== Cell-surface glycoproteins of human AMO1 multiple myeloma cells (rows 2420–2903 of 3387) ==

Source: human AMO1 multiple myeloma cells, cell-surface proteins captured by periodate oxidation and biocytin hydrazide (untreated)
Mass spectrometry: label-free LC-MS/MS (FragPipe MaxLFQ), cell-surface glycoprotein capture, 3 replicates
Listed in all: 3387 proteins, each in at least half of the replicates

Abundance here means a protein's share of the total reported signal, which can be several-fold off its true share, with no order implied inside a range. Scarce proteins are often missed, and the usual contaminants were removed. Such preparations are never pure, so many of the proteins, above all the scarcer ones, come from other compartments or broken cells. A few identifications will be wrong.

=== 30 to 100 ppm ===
AP2-associated protein kinase 1 (AAK1); Alpha-aminoadipic semialdehyde synthase, mitochondrial (AASS); Phospholipid-transporting ATPase ABCA7 (ABCA7); Mitochondrial potassium channel ATP-binding subunit (ABCB8); 3-ketoacyl-CoA thiolase, peroxisomal (ACAA1); Arf-GAP with coiled-coil, ANK repeat and PH domain-containing protein 2 (ACAP2); Acyl-coenzyme A thioesterase 13 (ACOT13); Acyl-coenzyme A thioesterase 2, mitochondrial (ACOT2); Cytosolic acyl coenzyme A thioester hydrolase (ACOT7); Acyl-coenzyme A thioesterase 8 (ACOT8); Actin-related protein 5 (ACTR5); Adenylate cyclase type 3 (ADCY3); Acireductone dioxygenase (ADI1); ATPase family gene 2 protein homolog B (AFG2B); 1-acyl-sn-glycerol-3-phosphate acyltransferase gamma (AGPAT3); AFG2-interacting ribosome maturation factor (AIRIM); Adenylate kinase isoenzyme 6 (AK6); 4-trimethylaminobutyraldehyde dehydrogenase (ALDH9A1); Anaphase-promoting complex subunit 1 (ANAPC1); Anaphase-promoting complex subunit 7 (ANAPC7).
AP-1 complex subunit gamma-1 (AP1G1); MICOS complex subunit MIC26 (APOO); Aprataxin (APTX); Rho GTPase-activating protein 15 (ARHGAP15); AT-rich interactive domain-containing protein 1B (ARID1B); AT-rich interactive domain-containing protein 3B (ARID3B); ARL14 effector protein (ARL14EP); Probable bifunctional dTTP/UTP pyrophosphatase/methyltransferase protein (ASMTL); Aspartyl/asparaginyl beta-hydroxylase (ASPH); Ubiquitin-like-conjugating enzyme ATG3 (ATG3); Autophagy-related protein 9A (ATG9A); Atlastin-2 (ATL2); Phospholipid-transporting ATPase IH (ATP11A); Calcium-transporting ATPase type 2C member 1 (ATP2C1); V-type proton ATPase subunit E 1 (ATP6V1E1); Phospholipid-transporting ATPase ID (ATP8B2); Ataxin-2 (ATXN2); Galactosylgalactosylxylosylprotein 3-beta-glucuronosyltransferase 3 (B3GAT3); Bcl-2-like protein 13 (BCL2L13); Beclin-1 (BECN1).
BH3-interacting domain death agonist (BID); Bromodomain-containing protein 7 (BRD7); Transcription factor BTF3 (BTF3); Tyrosine-protein kinase BTK (BTK); Protein BUD31 homolog (BUD31); UPF0449 protein C19orf25 (C19orf25); Complement C4-A (C4A); Carbonic anhydrase 9 (CA9); Calcium-binding protein 39 (CAB39); Calpain-2 catalytic subunit (CAPN2); Caprin-1 (CAPRIN1); Histone-arginine methyltransferase CARM1 (CARM1); Core-binding factor subunit beta (CBFB); E3 SUMO-protein ligase CBX4 (CBX4); Chromobox protein homolog 8 (CBX8); Cerebral cavernous malformations 2 protein (CCM2); Cell cycle progression protein 1 (CCPG1); B-cell antigen receptor complex-associated protein beta chain (CD79B); Mitochondrial tRNA methylthiotransferase CDK5RAP1 (CDK5RAP1); Major centromere autoantigen B (CENPB).
Centrin-2 (CETN2); MICOS complex subunit MIC19 (CHCHD3); Chromodomain-helicase-DNA-binding protein 1 (CHD1); Chromodomain-helicase-DNA-binding protein 1-like (CHD1L); Charged multivesicular body protein 4b (CHMP4B); Chondroitin sulfate synthase 1 (CHSY1); Cytosolic iron-sulfur assembly component 2B (CIAO2B); CLIP-associating protein 1 (CLASP1); CCR4-NOT transcription complex subunit 11 (CNOT11); CCR4-NOT transcription complex subunit 6-like (CNOT6L); CCR4-NOT transcription complex subunit 9 (CNOT9); Protein canopy homolog 2 (CNPY2); Protein canopy homolog 3 (CNPY3); COP9 signalosome complex subunit 5 (COPS5); COP9 signalosome complex subunit 6 (COPS6); COP9 signalosome complex subunit 8 (COPS8); Cytochrome c oxidase assembly protein COX11, mitochondrial (COX11); Cleavage and polyadenylation specificity factor subunit 3 (CPSF3); Carnitine O-palmitoyltransferase 2, mitochondrial (CPT2); Crk-like protein (CRKL).
Chondroitin sulfate proteoglycan 4 (CSPG4); C-terminal-binding protein 1 (CTBP1); CTD small phosphatase-like protein 2 (CTDSPL2); CTP synthase 2 (CTPS2); Cathepsin D (CTSD); Cathepsin S (CTSS); Cullin-1 (CUL1); Protein CutA (CUTA); Protein CASP (CUX1); CXXC-type zinc finger protein 1 (CXXC1); Lanosterol 14-alpha demethylase (CYP51A1); DDB1- and CUL4-associated factor 7 (DCAF7); Probable ATP-dependent RNA helicase DDX20 (DDX20); Spliceosome RNA helicase DDX39B (DDX39B); ATP-dependent RNA helicase DDX55 (DDX55); D-glutamate cyclase, mitochondrial (DGLUCY); ATP-dependent RNA helicase DHX33 (DHX33); Diablo IAP-binding mitochondrial protein (DIABLO); Death-inducer obliterator 1 (DIDO1); Disks large homolog 1 (DLG1).
DNA methyltransferase 1-associated protein 1 (DMAP1); DnaJ homolog subfamily B member 2 (DNAJB2); DnaJ homolog subfamily C member 5 (DNAJC5); DnaJ homolog subfamily C member 7 (DNAJC7); Deoxyribonuclease-1-like 1 (DNASE1L1); Dedicator of cytokinesis protein 9 (DOCK9); Cytoplasmic dynein 1 light intermediate chain 2 (DYNC1LI2); ER degradation-enhancing alpha-mannosidase-like protein 1 (EDEM1); ER degradation-enhancing alpha-mannosidase-like protein 2 (EDEM2); Polycomb protein EED (EED); EEF1A lysine methyltransferase 2 (EEF1AKMT2); Selenocysteine-specific elongation factor (EEFSEC); EF-hand domain-containing protein D2 (EFHD2); Protein EFR3 homolog A (EFR3A); Eukaryotic translation initiation factor 1A, X-chromosomal (EIF1AX); Translation initiation factor eIF2B subunit alpha (EIF2B1); Eukaryotic translation initiation factor 5 (EIF5); Eukaryotic translation initiation factor 6 (EIF6); Zinc phosphodiesterase ELAC protein 2 (ELAC2); Elongator complex protein 1 (ELP1).
ER membrane protein complex subunit 2 (EMC2); Gamma-enolase (ENO2); E1A-binding protein p400 (EP400); Epidermal growth factor receptor substrate 15 (EPS15); Epidermal growth factor receptor substrate 15-like 1 (EPS15L1); General transcription and DNA repair factor IIH helicase/translocase subunit XPB (ERCC3); Exocyst complex component 3 (EXOC3); Exocyst complex component 8 (EXOC8); Acyl-CoA (8-3)-desaturase (FADS1); Protein FAM171A1 (FAM171A1); Protein FAM210A (FAM210A); Protein FAM91A1 (FAM91A1); Fanconi anemia group I protein (FANCI); NADPH:adrenodoxin oxidoreductase, mitochondrial (FDXR); Fibroblast growth factor receptor 1 (FGFR1); FK506-binding protein 15 (FKBP15); Ferritin light chain (FTL); Far upstream element-binding protein 3 (FUBP3); N-acetylgalactosamine-6-sulfatase (GALNS); Transcriptional repressor p66-alpha (GATAD2A).
ARF GTPase-activating protein GIT1 (GIT1); Beta-galactosidase (GLB1); Glutaredoxin-3 (GLRX3); Guanine nucleotide-binding protein subunit alpha-11 (GNA11); N-acetylglucosamine-6-sulfatase (GNS); Golgi-associated PDZ and coiled-coil motif-containing protein (GOPC); G patch domain-containing protein 4 (GPATCH4); Glycerol-3-phosphate dehydrogenase 1-like protein (GPD1L); COP9 signalosome complex subunit 1 (GPS1); Glutathione peroxidase 7 (GPX7); G-rich sequence factor 1 (GRSF1); General transcription factor IIF subunit 2 (GTF2F2); General transcription factor 3C polypeptide 4 (GTF3C4); Translation factor GUF1, mitochondrial (GUF1); Histidine--tRNA ligase, cytoplasmic (HARS1); Hematopoietic lineage cell-specific protein (HCLS1); Histone deacetylase 2 (HDAC2); E3 ubiquitin-protein ligase HECTD3 (HECTD3); Probable helicase with zinc finger domain (HELZ); HLA class I histocompatibility antigen, alpha chain F (HLA-F).
Homer protein homolog 3 (HOMER3); Estradiol 17-beta-dehydrogenase 11 (HSD17B11); Hydroxysteroid dehydrogenase-like protein 2 (HSDL2); Heat shock 70 kDa protein 4 (HSPA4); Hsp70-binding protein 1 (HSPBP1); 17S U2 SnRNP complex component HTATSF1 (HTATSF1); Huntingtin (HTT); Isopentenyl-diphosphate Delta-isomerase 1 (IDI1); Interferon-related developmental regulator 2 (IFRD2); Interleukin-12 receptor subunit beta-1 (IL12RB1); Interleukin-1 receptor accessory protein (IL1RAP); Integrin-linked kinase-associated serine/threonine phosphatase 2C (ILKAP); 2-hydroxyacyl-CoA lyase 2 (ILVBL); Inverted formin-2 (INF2); Chromatin-remodeling ATPase INO80 (INO80); Integrator complex subunit 10 (INTS10); Integrator complex subunit 15 (INTS15); Integrator complex subunit 5 (INTS5); Ubiquitin-like protein ISG15 (ISG15); T-cell immunomodulatory protein (ITFG1).
Integrin alpha-M (ITGAM); Integrin alpha-V (ITGAV); Integrin alpha-X (ITGAX); Integrin beta-2 (ITGB2); Histone acetyltransferase KAT7 (KAT7); Potassium voltage-gated channel subfamily A member 2 (KCNA2); ER lumen protein-retaining receptor 2 (KDELR2); Lysine-specific demethylase 3A (KDM3A); Kinase D-interacting substrate of 220 kDa (KIDINS220); Kinesin light chain 1 (KLC1); Histone-lysine N-methyltransferase 2A (KMT2A); Importin subunit alpha-5 (KPNA1); Protein KTI12 homolog (KTI12); Glutathione S-transferase LANCL1 (LANCL1); Cytosol aminopeptidase (LAP3); La-related protein 1B (LARP1B); La-related protein 4 (LARP4); Lipid droplet-associated hydrolase (LDAH); RNA polymerase-associated protein LEO1 (LEO1); Leukemia inhibitory factor receptor (LIFR).
Lck-interacting transmembrane adapter 1 (LIME1); Lysosomal cobalamin transport escort protein LMBD1 (LMBRD1); Lysophospholipid acyltransferase LPCAT4 (LPCAT4); Leucine-rich repeat and fibronectin type III domain-containing protein 1 (LRFN1); Leucine-rich repeats and immunoglobulin-like domains protein 1 (LRIG1); Prolow-density lipoprotein receptor-related protein 1 (LRP1); Low-density lipoprotein receptor-related protein 8 (LRP8); Leucine-rich repeat-containing protein 40 (LRRC40); Leucine-rich repeat and WD repeat-containing protein 1 (LRWD1); Large subunit GTPase 1 homolog (LSG1); Protein LTV1 homolog (LTV1); Lymphocyte antigen 75 (LY75); Macoilin (MACO1); Mitotic spindle assembly checkpoint protein MAD1 (MAD1L1); Melanoma-associated antigen B1 (MAGEB1); Mucosa-associated lymphoid tissue lymphoma translocation protein 1 (MALT1); Mannosyl-oligosaccharide 1,2-alpha-mannosidase IB (MAN1A2); Alpha-mannosidase 2x (MAN2A2); Dual specificity mitogen-activated protein kinase kinase 7 (MAP2K7); Serine/threonine-protein kinase MARK2 (MARK2).
Methionine--tRNA ligase, mitochondrial (MARS2); Muscleblind-like protein 1 (MBNL1); Induced myeloid leukemia cell differentiation protein Mcl-1 (MCL1); Calcium uniporter protein, mitochondrial (MCU); Mediator of DNA damage checkpoint protein 1 (MDC1); Mediator of RNA polymerase II transcription subunit 1 (MED1); Mediator of RNA polymerase II transcription subunit 12 (MED12); Mediator of RNA polymerase II transcription subunit 14 (MED14); eEF1A lysine and N-terminal methyltransferase (METTL13); 12S rRNA N(4)-cytidine methyltransferase METTL15 (METTL15); Ribosome assembly protein METTL17, mitochondrial (METTL17); [F-actin]-monooxygenase MICAL1 (MICAL1); Multiple inositol polyphosphate phosphatase 1 (MINPP1); Methylmalonyl-CoA mutase, mitochondrial (MMUT); U3 small nucleolar ribonucleoprotein protein MPP10 (MPHOSPH10); M-phase phosphoprotein 8 (MPHOSPH8); Double-strand break repair protein MRE11 (MRE11); Large ribosomal subunit protein bL28m (MRPL28); Large ribosomal subunit protein mL38 (MRPL38); Large ribosomal subunit protein mL46 (MRPL46).
Large ribosomal subunit protein uL29m (MRPL47); Large ribosomal subunit protein mL66 (MRPS18A); Small ribosomal subunit protein uS7m (MRPS7); DNA mismatch repair protein Msh3 (MSH3); Protein misato homolog 1 (MSTO1); Poly(A) RNA polymerase, mitochondrial (MTPAP); Mucin-1 (MUC1); Unconventional myosin-Va (MYO5A); Unconventional myosin-IXb (MYO9B); N-alpha-acetyltransferase 10 (NAA10); N-alpha-acetyltransferase 35, NatC auxiliary subunit (NAA35); Alpha-soluble NSF attachment protein (NAPA); Neuron navigator 1 (NAV1); Neurobeachin-like protein 2 (NBEAL2); Nibrin (NBN); Condensin complex subunit 2 (NCAPH); Neutral cholesterol ester hydrolase 1 (NCEH1); Protein NDRG3 (NDRG3); Complex I intermediate-associated protein 30, mitochondrial (NDUFAF1); NADH dehydrogenase [ubiquinone] 1 alpha subcomplex assembly factor 2 (NDUFAF2).
Protein arginine methyltransferase NDUFAF7, mitochondrial (NDUFAF7); Nectin-3 (NECTIN3); E3 ubiquitin-protein ligase NEDD4 (NEDD4); Serine/threonine-protein kinase Nek9 (NEK9); Neurofibromin (NF1); Nuclear factor NF-kappa-B p105 subunit (NFKB1); Neuroguidin (NGDN); 60S ribosomal export protein NMD3 (NMD3); RNA-binding protein NOB1 (NOB1); Nucleolar protein 8 (NOL8); Nucleolar protein 16 (NOP16); Nucleoplasmin-3 (NPM3); Nuclear receptor subfamily 2 group C member 2 (NR2C2); Glucocorticoid receptor (NR3C1); Nuclear exosome regulator NRDE2 (NRDE2); Non-structural maintenance of chromosomes element 4 homolog A (NSMCE4A); Nucleoporin Nup37 (NUP37); Nucleoporin p54 (NUP54); Protein O-GlcNAcase (OGA); Optineurin (OPTN).
Origin recognition complex subunit 4 (ORC4); Origin recognition complex subunit 5 (ORC5); Oxysterol-binding protein-related protein 3 (OSBPL3); 3-oxoacyl-[acyl-carrier-protein] synthase, mitochondrial (OXSM); Prolyl 3-hydroxylase 1 (P3H1); Phosphofurin acidic cluster sorting protein 1 (PACS1); Protein PALS2 (PALS2); PAN2-PAN3 deadenylation complex catalytic subunit PAN2 (PAN2); PAX-interacting protein 1 (PAXIP1); Pre-B-cell leukemia transcription factor-interacting protein 1 (PBXIP1); mRNA (2'-O-methyladenosine-N(6)-)-methyltransferase (PCIF1); [Pyruvate dehydrogenase (acetyl-transferring)] kinase isozyme 3, mitochondrial (PDK3); PDZ and LIM domain protein 1 (PDLIM1); Retrotransposon-derived protein PEG10 (PEG10); Prefoldin subunit 5 (PFDN5); Histone lysine demethylase PHF8 (PHF8); Phosphorylase b kinase regulatory subunit beta (PHKB); GPI ethanolamine phosphate transferase 1 (PIGN); GPI ethanolamine phosphate transferase 3, catalytic subunit (PIGO); Phosphatidylinositol 3-kinase catalytic subunit type 3 (PIK3C3).
Phosphoinositide 3-kinase regulatory subunit 4 (PIK3R4); Serine/threonine-protein kinase pim-2 (PIM2); Phosphatidylinositol 5-phosphate 4-kinase type-2 alpha (PIP4K2A); Procollagen-lysine,2-oxoglutarate 5-dioxygenase 1 (PLOD1); Phosphomannomutase 2 (PMM2); Patatin-like phospholipase domain-containing protein 6 (PNPLA6); Protein O-glucosyltransferase 1 (POGLUT1); DNA polymerase delta catalytic subunit (POLD1); DNA polymerase delta subunit 3 (POLD3); DNA polymerase subunit gamma-1 (POLG); DNA-directed RNA polymerase II subunit RPB11-a (POLR2J); DNA-directed RNA polymerase III subunit RPC1 (POLR3A); Protein O-linked-mannose beta-1,4-N-acetylglucosaminyltransferase 2 (POMGNT2); Ribonucleases P/MRP protein subunit POP1 (POP1); Protein phosphatase 3 catalytic subunit alpha (PPP3CA); Calcineurin subunit B type 1 (PPP3R1); Serine/threonine-protein phosphatase 6 regulatory subunit 3 (PPP6R3); PRA1 family protein 2 (PRAF2); 5'-AMP-activated protein kinase subunit beta-1 (PRKAB1); 5'-AMP-activated protein kinase subunit gamma-1 (PRKAG1).
Mitochondrial ribonuclease P catalytic subunit (PRORP); U4/U6 small nuclear ribonucleoprotein Prp4 (PRPF4); Phosphoribosyl pyrophosphate synthase-associated protein 1 (PRPSAP1); PH and SEC7 domain-containing protein 4 (PSD4); Proteasome subunit beta type-6 (PSMB6); Pumilio homolog 2 (PUM2); Transcriptional activator protein Pur-alpha (PURA); Ras-related protein Rab-24 (RAB24); Ras-related protein Rab-3D (RAB3D); Ras-related protein Rab-8B (RAB8B); Cell cycle checkpoint protein RAD17 (RAD17); Ras GTPase-activating protein 1 (RASA1); Ras GTPase-activating protein 4 (RASA4); RNA-binding protein 12 (RBM12); RNA-binding protein 26 (RBM26); RNA-binding protein 4 (RBM4); RNA-binding motif protein, X-linked 2 (RBMX2); Reversion-inducing cysteine-rich protein with Kazal motifs (RECK); Transcription factor RelB (RELB); Oligoribonuclease, mitochondrial (REXO2).
Mitochondrial Rho GTPase 2 (RHOT2); Telomere-associated protein RIF1 (RIF1); E3 ubiquitin-protein ligase RING1 (RING1); Serine/threonine-protein kinase RIO3 (RIOK3); Required for meiotic nuclear division protein 1 homolog (RMND1); Ribonuclease H1 (RNASEH1); E3 ubiquitin ligase RNF121 (RNF121); Ribonuclease inhibitor (RNH1); RNA polymerase II-associated protein 1 (RPAP1); Large ribosomal subunit protein eL30 (RPL30); Active regulator of SIRT1 (RPS19BP1); Small ribosomal subunit protein eS21 (RPS21); Ribosomal protein S6 kinase beta-2 (RPS6KB2); Regulatory-associated protein of mTOR (RPTOR); Ras-related GTP-binding protein A (RRAGA); Ras-related protein R-Ras (RRAS); Ribosomal RNA processing protein 1 homolog A (RRP1); Ribosomal RNA-processing protein 7 homolog A (RRP7A); Protein RUFY3 (RUFY3); Serine--tRNA ligase, mitochondrial (SARS2).
U4/U6.U5 tri-snRNP-associated protein 1 (SART1); Myotubularin-related protein 5 (SBF1); Splicing factor, arginine/serine-rich 19 (SCAF1); SR-related and CTD-associated factor 4 (SCAF4); Secretory carrier-associated membrane protein 2 (SCAMP2); Sec1 family domain-containing protein 2 (SCFD2); SCY1-like protein 2 (SCYL2); Thioredoxin reductase-like selenoprotein T (SELENOT); Sentrin-specific protease 1 (SENP1); Septin-6 (SEPTIN6); Pigment epithelium-derived factor (SERPINF1); Epsilon-sarcoglycan (SGCE); Small glutamine-rich tetratricopeptide repeat-containing protein alpha (SGTA); SH3 domain-binding protein 1 (SH3BP1); SID1 transmembrane family member 2 (SIDT2); Solute carrier family 12 member 9 (SLC12A9); Monocarboxylate transporter 2 (SLC16A7); Peroxisomal membrane protein PMP34 (SLC25A17); Mitochondrial glutathione transporter SLC25A40 (SLC25A40); Mitochondrial outer membrane protein SLC25A46 (SLC25A46).
UDP-N-acetylglucosamine transporter (SLC35A3); Glucose-6-phosphate exchanger SLC37A4 (SLC37A4); Electroneutral sodium bicarbonate exchanger 1 (SLC4A8); Sodium/hydrogen exchanger 9 (SLC9A9); SWI/SNF-related matrix-associated actin-dependent regulator of chromatin subfamily D member 1 (SMARCD1); Structural maintenance of chromosomes protein 5 (SMC5); Structural maintenance of chromosomes protein 6 (SMC6); Serine/threonine-protein kinase SMG1 (SMG1); Nonsense-mediated mRNA decay factor SMG8 (SMG8); Histone-lysine N-methyltransferase SMYD3 (SMYD3); Beta-1-syntrophin (SNTB1); Beta-2-syntrophin (SNTB2); Sorting nexin-1 (SNX1); Spermatogenesis-associated serine-rich protein 2 (SPATS2); Splicing regulatory glutamine/lysine-rich protein 1 (SREK1); Signal recognition particle subunit SRP54 (SRP54); Serine/arginine-rich splicing factor 2 (SRSF2); Serine/arginine-rich splicing factor 4 (SRSF4); Serine/arginine-rich splicing factor 9 (SRSF9); Beta-galactoside alpha-2,6-sialyltransferase 1 (ST6GAL1).
Signal transducer and activator of transcription 3 (STAT3); Signal transducer and activator of transcription 5B (STAT5B); Signal transducer and activator of transcription 6 (STAT6); Serine/threonine-protein kinase 11-interacting protein (STK11IP); Serine/threonine-protein kinase 17B (STK17B); Syntaxin-5 (STX5); Syntaxin-7 (STX7); ATP-dependent RNA helicase SUPV3L1, mitochondrial (SUPV3L1); Polycomb protein SUZ12 (SUZ12); Synergin gamma (SYNRG); Protein TASOR (TASOR); TBC1 domain family member 17 (TBC1D17); Transducin beta-like protein 3 (TBL3); Telomeric repeat-binding factor 2 (TERF2); THO complex subunit 3 (THOC3); THO complex subunit 5 (THOC5); THO complex subunit 6 (THOC6); Nucleolysin TIAR (TIAL1); Toll-like receptor 2 (TLR2); Toll-like receptor 7 (TLR7).
Transmembrane protein 11, mitochondrial (TMEM11); Transmembrane protein 117 (TMEM117); Transmembrane protein 168 (TMEM168); Transmembrane protein 209 (TMEM209); Trimeric intracellular cation channel type B (TMEM38B); Transmembrane protein 41B (TMEM41B); Mechanosensitive cation channel TMEM63B (TMEM63B); DGAT1/2-independent enzyme synthesizing storage lipids (TMEM68); Transmembrane protein with metallophosphoesterase domain (TMPPE); Tumor necrosis factor receptor superfamily member 14 (TNFRSF14); Target of EGR1 protein 1 (TOE1); Trafficking protein particle complex subunit 11 (TRAPPC11); Trafficking protein particle complex subunit 12 (TRAPPC12); Trafficking protein particle complex subunit 8 (TRAPPC8); tRNA (guanine(37)-N(1))-methyltransferase (TRMT5); Transformation/transcription domain-associated protein (TRRAP); Tetratricopeptide repeat protein 27 (TTC27); Tetratricopeptide repeat protein 7A (TTC7A); TELO2-interacting protein 1 homolog (TTI1); Gamma-tubulin complex component 4 (TUBGCP4).
Terminal uridylyltransferase 7 (TUT7); Twinfilin-2 (TWF2); Thioredoxin-like protein 1 (TXNL1); Non-receptor tyrosine-protein kinase TYK2 (TYK2); UDP-N-acetylhexosamine pyrophosphorylase (UAP1); UDP-N-acetylhexosamine pyrophosphorylase-like protein 1 (UAP1L1); SUMO-conjugating enzyme UBC9 (UBE2I); NEDD8-conjugating enzyme Ubc12 (UBE2M); (E3-independent) E2 ubiquitin-conjugating enzyme (UBE2O); Ufm1-specific protease 2 (UFSP2); UDP-glucose 6-dehydrogenase (UGDH); UL16-binding protein 3 (ULBP3); Protein unc-13 homolog B (UNC13B); Ubiquinol-cytochrome c reductase complex assembly factor 1 (UQCC1); Ubiquitin carboxyl-terminal hydrolase 15 (USP15); Ubiquitin carboxyl-terminal hydrolase 22 (USP22); Ubiquitin carboxyl-terminal hydrolase 36 (USP36); Ubiquitin carboxyl-terminal hydrolase 9Y (USP9Y); UDP-glucuronic acid decarboxylase 1 (UXS1); Vesicle-associated membrane protein 8 (VAMP8).
Vascular endothelial zinc finger 1 (VEZF1); Vitamin K epoxide reductase complex subunit 1-like protein 1 (VKORC1L1); Intermembrane lipid transfer protein VPS13A (VPS13A); Vacuolar protein sorting-associated protein 26A (VPS26A); Vacuolar protein sorting-associated protein 33A (VPS33A); Vacuolar protein-sorting-associated protein 36 (VPS36); Vacuolar protein sorting-associated protein 52 homolog (VPS52); Serine/threonine-protein kinase VRK1 (VRK1); WD repeat-containing protein 11 (WDR11); WD repeat-containing protein 36 (WDR36); Methylosome protein WDR77 (WDR77); Wolframin (WFS1); Pre-mRNA-splicing regulator WTAP (WTAP); Xaa-Pro aminopeptidase 1 (XPNPEP1); Xyloside xylosyltransferase 1 (XXYLT1); Endoribonuclease YbeY (YBEY); Protein YIPF3 (YIPF3); YTH domain-containing family protein 1 (YTHDF1); YTH domain-containing family protein 2 (YTHDF2); Zinc finger CCHC domain-containing protein 8 (ZCCHC8).
Palmitoyltransferase ZDHHC13 (ZDHHC13); Zinc finger protein 217 (ZNF217); Zinc finger protein 592 (ZNF592); Zinc finger protein ZPR1 (ZPR1).